## Chlorocebus sabaeus SEC61B – Protein transport protein Sec61 subunit beta

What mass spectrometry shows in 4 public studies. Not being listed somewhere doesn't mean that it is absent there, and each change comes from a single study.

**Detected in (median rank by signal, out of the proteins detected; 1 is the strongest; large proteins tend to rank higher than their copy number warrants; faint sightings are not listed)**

- COS-7 cells — no. 600 of 7900 (1 study)
- Vero E6 cells (Chlorocebus sabaeus with Severe acute respiratory syndrome coronavirus 2) — no. 2100 of 4400 (3 studies, 1100 to 2100)
- Vero E6 cells — no. 2400 of 5100 (2 studies, 2200 to 2600)